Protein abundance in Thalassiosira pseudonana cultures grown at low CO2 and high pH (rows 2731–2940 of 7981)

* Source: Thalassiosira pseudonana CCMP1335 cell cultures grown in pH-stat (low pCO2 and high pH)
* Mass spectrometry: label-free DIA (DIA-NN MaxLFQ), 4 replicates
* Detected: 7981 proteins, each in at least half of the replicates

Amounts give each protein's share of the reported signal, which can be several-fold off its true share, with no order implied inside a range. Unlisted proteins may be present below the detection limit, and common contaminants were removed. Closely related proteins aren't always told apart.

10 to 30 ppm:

| gene | accession | protein name |
| --- | --- | --- |
| ACD2 | B8LE08 | ACYL-COA dehydrogenase |
| AMT2 | B8BUW2 | Ammonium transporter |
| ATH1 | B8BR58 | RNA helicase |
| DIC1 | B8C4R0 | Cytoplasmic dynein intermediate chain-like protein |
| DYN1 | B5YMC0 | Dynamin GTPase, switch/motor protein |
| FCP3 | B8CEQ3 | Pt17531-like protein |
| FCT1 | B5YLT3 | GDP-L-fucose transporter |
| GSHS | B8C7A9 | Glutathione synthetase |
| H3 | B8BTC1 | Histone H3 |
| NTT4 | B8C357 | ADP,ATP carrier protein |
| OAM1 | B8C1C1 | alpha-1,2-Mannosidase |
| ODC1 | B8BW07 | ornithine decarboxylase |
| Rad23 | B8C4Q4 | UV excision repair protein RAD23 |
| rpl31 | A0T0Z7 | Large ribosomal subunit protein bL31c |
| TAL1_1 | B8BVA0 | Transaldolase |
| TF2D2 | B8CCX9 | Transcription factor IID, TATA box binding protein |
| THAPSDRAFT_10219 | B8CDK8 | Rhamnosyl O-methyltransferase |
| THAPSDRAFT_10353 | B8LCE4 | Uncharacterized protein |
| THAPSDRAFT_11183 | B8LDA7 | Uncharacterized protein |
| THAPSDRAFT_11585 | B8CEY9 | DNA polymerase delta subunit 3 |
| THAPSDRAFT_11660 | B8CF66 | Uncharacterized protein |
| THAPSDRAFT_11970 | B8CG33 | Uncharacterized protein |
| THAPSDRAFT_11993 | B8CG57 | cystathionine gamma-lyase |
| THAPSDRAFT_13335 | B8C0Y3 | RNA helicase |
| THAPSDRAFT_13740 | B8C594 | CSC1/OSCA1-like 7TM region domain-containing protein |
| THAPSDRAFT_1440 | B8BQY7 | Uncharacterized protein |
| THAPSDRAFT_1585 | B8BRD3 | Serine/threonine-protein phosphatase |
| THAPSDRAFT_17687 | B8LBZ1 | AAA+ ATPase domain-containing protein |
| THAPSDRAFT_17935 | B8C5L5 | 3'-5' exonuclease domain-containing protein |
| THAPSDRAFT_19034 | B8CBW9 | Heat shock protein 70 |
| THAPSDRAFT_19301 | B8C3G1 | Signal peptidase |
| THAPSDRAFT_20621 | B8BT36 | Plastid lipid-associated protein/fibrillin conserved domain-containing protein |
| THAPSDRAFT_2074 | B8BTB1 | Transcription factor CBF/NF-Y/archaeal histone domain-containing protein |
| THAPSDRAFT_20784 | B8BQN1 | PDZ domain-containing protein |
| THAPSDRAFT_20870 | B8BR71 | SET domain-containing protein |
| THAPSDRAFT_20877 | B8BR86 | WW domain-containing protein |
| THAPSDRAFT_21201 | B8BTW1 | Uncharacterized protein |
| THAPSDRAFT_21271 | B8BUB6 | KOW domain-containing protein |
| THAPSDRAFT_21295 | B8BUG5 | YCII-related domain-containing protein |
| THAPSDRAFT_21460 | B8BVD4 | Ubiquitin carboxyl-terminal hydrolase |
| THAPSDRAFT_21557 | B8BVZ0 | PDZ domain-containing protein |
| THAPSDRAFT_21582 | B8BW52 | Uncharacterized protein |
| THAPSDRAFT_21601 | B8BWU0 | Uncharacterized protein |
| THAPSDRAFT_21647 | B8BX54 | PPIase cyclophilin-type domain-containing protein |
| THAPSDRAFT_21789 | B8BY07 | Gfo/Idh/MocA-like oxidoreductase N-terminal domain-containing protein |
| THAPSDRAFT_21819 | B8BY62 | PX domain-containing protein |
| THAPSDRAFT_21896 | B8BYL5 | Thioredoxin domain-containing protein |
| THAPSDRAFT_21900 | B8BYM5 | Amine oxidase domain-containing protein |
| THAPSDRAFT_21918 | B8BYQ9 | Band 7 domain-containing protein |
| THAPSDRAFT_21957 | B8BYX8 | Plastid lipid-associated protein/fibrillin conserved domain-containing protein |
| THAPSDRAFT_22076 | B8C0W7 | Violaxanthin de-epoxidase-like 1 |
| THAPSDRAFT_22079 | B8C0X1 | Uncharacterized protein |
| THAPSDRAFT_22096 | B8C108 | SOUL heme-binding protein |
| THAPSDRAFT_22108 | B8C127 | alpha-L-rhamnosidase |
| THAPSDRAFT_22138 | B8C187 | Exocyst complex component Sec3 C-terminal domain-containing protein |
| THAPSDRAFT_22246 | B8BZ93 | Uncharacterized protein |
| THAPSDRAFT_22269 | B8BZD4 | RSE1/DDB1/CPSF1 C-terminal domain-containing protein |
| THAPSDRAFT_22370 | B8BZY1 | Uncharacterized protein |
| THAPSDRAFT_22371 | B8BZY3 | Uncharacterized protein |
| THAPSDRAFT_22451 | B8C0F7 | Uncharacterized protein |
| THAPSDRAFT_22526 | B8C1N1 | ABC transporter |
| THAPSDRAFT_22549 | B8C1S8 | Uncharacterized protein |
| THAPSDRAFT_22628 | B8C268 | Uncharacterized protein |
| THAPSDRAFT_22676 | B8C2I9 | Mediator complex subunit 15 KIX domain-containing protein |
| THAPSDRAFT_22808 | B8C392 | tRNA/rRNA methyltransferase SpoU type domain-containing protein |
| THAPSDRAFT_2291 | B8BTY4 | Uncharacterized protein |
| THAPSDRAFT_23051 | B8C5G2 | Uncharacterized protein |
| THAPSDRAFT_23148 | B8C616 | UBX domain-containing protein |
| THAPSDRAFT_23170 | B8C654 | Uncharacterized protein |
| THAPSDRAFT_23272 | B8C4G9 | MHD domain-containing protein |
| THAPSDRAFT_23301 | B8C4M3 | Suppressor of forked domain-containing protein |
| THAPSDRAFT_23309 | B8C4N8 | EF-hand domain-containing protein |
| THAPSDRAFT_23675 | B8C6F9 | Uncharacterized protein |
| THAPSDRAFT_23748 | B8C6V1 | Uncharacterized protein |
| THAPSDRAFT_23755 | B8C6W4 | PDZ domain-containing protein |
| THAPSDRAFT_23804 | B8C763 | Sulfotransferase domain-containing protein |
| THAPSDRAFT_23806 | B8C766 | Udp-galactose transporter |
| THAPSDRAFT_23831 | B8C7C5 | SET domain-containing protein |
| THAPSDRAFT_23862 | B8C7G5 | SYO1-like TPR repeats domain-containing protein |
| THAPSDRAFT_23899 | B8C7P4 | Uncharacterized protein |
| THAPSDRAFT_24013 | B8C8C9 | Uncharacterized protein |
| THAPSDRAFT_24087 | B8C8Q7 | Uncharacterized protein |
| THAPSDRAFT_2409 | B8BUA2 | Nuclear pore localisation protein NPL4 C-terminal domain-containing protein |
| THAPSDRAFT_24097 | B8C8Y1 | UDENN domain-containing protein |
| THAPSDRAFT_24150 | B8C998 | RING-type domain-containing protein |
| THAPSDRAFT_24187 | B8C9H6 | Nucleotide-diphospho-sugar transferase domain-containing protein |
| THAPSDRAFT_24325 | B8LBV6 | SD-repeat containing protein B domain-containing protein |
| THAPSDRAFT_24499 | B8CAD9 | SAP domain-containing protein |
| THAPSDRAFT_24631 | B8CB81 | Uncharacterized protein |
| THAPSDRAFT_2467 | B8BUF8 | t-SNARE coiled-coil homology domain-containing protein |
| THAPSDRAFT_24996 | B8CDC8 | Uncharacterized protein |
| THAPSDRAFT_25077 | B8CDR2 | SUN domain-containing protein |
| THAPSDRAFT_25189 | B8LCV7 | Uncharacterized protein |
| THAPSDRAFT_25214 | B8CDX5 | E3 ubiquitin protein ligase |
| THAPSDRAFT_25599 | B8CEM4 | Nucleotide exchange factor SIL1 |
| THAPSDRAFT_25738 | B8CFM4 | Uncharacterized protein |
| THAPSDRAFT_25795 | B8CG05 | RNA exonuclease 4 |
| THAPSDRAFT_25869 | B8CGG5 | U3 small nucleolar RNA-associated protein 22 |
| THAPSDRAFT_260835 | B8BQ67 | Alkaline phosphatase |
| THAPSDRAFT_260875 | B8BQE9 | Metallo-beta-lactamase domain-containing protein |
| THAPSDRAFT_2609 | B8BUV2 | Uncharacterized protein |
| THAPSDRAFT_260925 | B8BQT0 | CMP/dCMP-type deaminase domain-containing protein |
| THAPSDRAFT_260991 | B8BR60 | DnaJ chaperone |
| THAPSDRAFT_261448 | B8BUY1 | Trehalose-6-phosphate synthase |
| THAPSDRAFT_261527 | B8BVH8 | Rag-type gtp-binding protein |
| THAPSDRAFT_261904 | B8BYS9 | Ubiquinol-cytochrome-c reductase-like protein |
| THAPSDRAFT_262018 | B8C0X6 | Uncharacterized protein |
| THAPSDRAFT_262352 | B8C0R2 | MIF4G domain-containing protein |
| THAPSDRAFT_262396 | B8C1S2 | Bilin:ferredoxin oxidoreductase |
| THAPSDRAFT_262412 | B8C1X3 | Protease of the insulinase family |
| THAPSDRAFT_262580 | B8C3B0 | PABS domain-containing protein |
| THAPSDRAFT_262699 | B8C529 | THIF-type NAD/FAD binding fold domain-containing protein |
| THAPSDRAFT_262785 | B8C5D7 | SWI/SNF related, matrix associated, actin dependent regulator of chromatin, atpase-like protein |
| THAPSDRAFT_262824 | B8C5N5 | DEAD/DEAH box helicase |
| THAPSDRAFT_263717 | B8C9U5 | DNA polymerase II subunit 2 |
| THAPSDRAFT_263819 | B8LC74 | protein-ribulosamine 3-kinase |
| THAPSDRAFT_263883 | B8CA63 | Uncharacterized protein |
| THAPSDRAFT_264387 | B8LCP8 | Uncharacterized protein |
| THAPSDRAFT_264451 | B8CE66 | COP9 signalosome complex subunit 5 |
| THAPSDRAFT_268417 | B8BX15 | Uncharacterized protein |
| THAPSDRAFT_268640 | B8C1C0 | alpha-1,2-Mannosidase |
| THAPSDRAFT_269917 | B8CE90 | Uncharacterized protein |
| THAPSDRAFT_2920 | B8BVQ6 | Aspartate aminotransferase |
| THAPSDRAFT_29705 | B8CA80 | RNA 3'-terminal phosphate cyclase-like protein |
| THAPSDRAFT_2973 | B8BVW1 | Uncharacterized protein |
| THAPSDRAFT_30862 | B8BRB9 | CCHC-type domain-containing protein |
| THAPSDRAFT_30980 | B8BRP6 | GTPase Der |
| THAPSDRAFT_30981 | B8BRK3 | Tropinone reductase |
| THAPSDRAFT_31001 | B8BQ44 | Pyrimidine-nucleoside phosphorylase |
| THAPSDRAFT_31142 | B8BQY0 | HMG box domain-containing protein |
| THAPSDRAFT_31256 | B8BQB0 | tRNA-guanosine(34) queuine transglycosylase |
| THAPSDRAFT_31609 | B8BRW4 | DNA replication licensing factor MCM5 |
| THAPSDRAFT_31785 | B8BUW9 | DJ-1/PfpI domain-containing protein |
| THAPSDRAFT_32226 | B8BTZ9 | Uncharacterized protein |
| THAPSDRAFT_32325 | B8BTP7 | ABC transporter |
| THAPSDRAFT_32339 | B8BTE9 | Transcription initiation protein spt4-like protein |
| THAPSDRAFT_32782 | B8BYR8 | COP9 signalosome complex subunit 6 |
| THAPSDRAFT_33205 | B8BWE2 | K transporter |
| THAPSDRAFT_33252 | B8BWZ3 | RNA helicase |
| THAPSDRAFT_33337 | B8BZN1 | Cyclic nucleotide-binding domain-containing protein |
| THAPSDRAFT_33574 | B8C103 | Acyl carrier protein |
| THAPSDRAFT_34021 | B8C296 | DUF171-domain-containing protein |
| THAPSDRAFT_34186 | B8C1V5 | Signal peptidase complex subunit 1 |
| THAPSDRAFT_34221 | B8C2N1 | RNA helicase |
| THAPSDRAFT_34390 | B8C1K8 | Inositol-1-monophosphatase |
| THAPSDRAFT_34620 | B8C4Z2 | PX domain-containing protein |
| THAPSDRAFT_34710 | B8C5D8 | Uncharacterized protein |
| THAPSDRAFT_35129 | B8C4D6 | Chromatin-remodeling complex ATPase chain |
| THAPSDRAFT_35911 | B8C6G9 | S-adenosylmethionine-dependent methyltransferase domain-containing protein |
| THAPSDRAFT_36609 | B8LBS1 | Rhodanese domain-containing protein |
| THAPSDRAFT_3708 | B8BYJ5 | tRNA (guanine(46)-N(7))-methyltransferase |
| THAPSDRAFT_3748 | B8BYN5 | Uncharacterized protein |
| THAPSDRAFT_37599 | B8CD21 | Peptidase M41 domain-containing protein |
| THAPSDRAFT_37786 | B8LCN2 | RNA helicase |
| THAPSDRAFT_38723 | B8CFR1 | FAD dependent oxidoreductase domain-containing protein |
| THAPSDRAFT_38802 | B8CG55 | PHF5-like protein |
| THAPSDRAFT_40341 | B8BZI9 | U3 snornp-associated 55-kDa protein |
| THAPSDRAFT_4171 | B8C147 | Uncharacterized protein |
| THAPSDRAFT_41979 | B8LBU8 | Glutathione reductase |
| THAPSDRAFT_42194 | B8CB62 | Calmodulin |
| THAPSDRAFT_42660 | B8CE51 | AB hydrolase-1 domain-containing protein |
| THAPSDRAFT_4455 | B8BZB8 | UDENN domain-containing protein |
| THAPSDRAFT_4456 | B8BZB9 | AB hydrolase-1 domain-containing protein |
| THAPSDRAFT_4467 | B8BZD0 | KNTC1 third ARM-repeats domain-containing protein |
| THAPSDRAFT_4940 | B8C0R1 | tRNA dimethylallyltransferase |
| THAPSDRAFT_5004 | B8C1P4 | Uncharacterized protein |
| THAPSDRAFT_5074 | B8C1W3 | Rieske domain-containing protein |
| THAPSDRAFT_5294 | B8C2I4 | Kri1-like C-terminal domain-containing protein |
| THAPSDRAFT_5414 | B8C2V1 | Uncharacterized protein |
| THAPSDRAFT_5431 | B8C2W7 | Uncharacterized protein |
| THAPSDRAFT_5504 | B8C336 | Uncharacterized protein |
| THAPSDRAFT_5600 | B8C3D1 | Thioredoxin domain-containing protein |
| THAPSDRAFT_5656 | B8C3I7 | Chromo domain-containing protein |
| THAPSDRAFT_5675 | B8C3K7 | Uncharacterized protein |
| THAPSDRAFT_5677 | B8C3K9 | Pentacotripeptide-repeat region of PRORP domain-containing protein |
| THAPSDRAFT_5794 | B8C3X3 | Uncharacterized protein |
| THAPSDRAFT_5806 | B8C3Y5 | indole-3-glycerol-phosphate synthase |
| THAPSDRAFT_5971 | B8C571 | Uncharacterized protein |
| THAPSDRAFT_6015 | B8C5B4 | NADH:ubiquinone oxidoreductase intermediate-associated protein 30 domain-containing protein |
| THAPSDRAFT_6043 | B8C5E3 | Saccharopine dehydrogenase NADP binding domain-containing protein |
| THAPSDRAFT_6299 | B8C651 | Serine/threonine dehydratase |
| THAPSDRAFT_6504 | B8C4I2 | Ethanolaminephosphotransferase |
| THAPSDRAFT_7458 | B8C6K4 | Aspartyl/asparaginy/proline hydroxylase domain-containing protein |
| THAPSDRAFT_7564 | B8C6W0 | DUF547 domain-containing protein |
| THAPSDRAFT_7775 | B8C7H4 | Fe2OG dioxygenase domain-containing protein |
| THAPSDRAFT_7887 | B8C7T4 | Uncharacterized protein |
| THAPSDRAFT_8676 | B8LBQ2 | CS domain-containing protein |
| THAPSDRAFT_8838 | B8LC69 | Uncharacterized protein |
| THAPSDRAFT_9037 | B8CA73 | DUF1995 domain-containing protein |
| THAPSDRAFT_916 | B8BST6 | C2H2-type domain-containing protein |
| THAPSDRAFT_9304 | B8CAY1 | Uncharacterized protein |
| THAPSDRAFT_9491 | B8CBH0 | FAM13A-like domain-containing protein |
| THAPSDRAFT_9591 | B8CBS0 | THO complex subunit 1 |
| THAPSDRAFT_9693 | B8CC09 | Leucine rich repeat protein |
| THAPSDRAFT_9752 | B8CC70 | RxLR effector protein |
| THAPSDRAFT_bd463 | B8LEP6 | Amino acid/polyamine transporter |
| THAPSDRAFT_bd654 | B8LE06 | Sec1-family transport protein |
| THAPSDRAFT_bd729 | B8LE64 | Uncharacterized protein |
| THAPSDRAFT_bd897 | B8LEK1 | Uncharacterized protein |
| THAPS_10853 | B5YLP5 | Uncharacterized protein |
| THAPS_25372 | B5YLV5 | Uncharacterized protein |
| THAPS_263182 | B5YN04 | Uncharacterized protein |
| THAPS_6673 | B5YP67 | Cas1p 10 TM acyl transferase domain-containing protein |
| THAPS_6835 | B5YML9 | rRNA biogenesis protein RRP36 |
| THAPS_7035 | B5YN63 | Uncharacterized protein |
| THAPS_7061 | B5YN89 | Uncharacterized protein |
| THAPS_7191 | B5YNL1 | NADP-dependent oxidoreductase domain-containing protein |
| THAPS_7217 | B5YNN9 | TOG domain-containing protein |
| TpAQP2 | A0A348AE53 | Aquaporin |
| TUB4 | B8C7E5 | Tubulin gamma chain |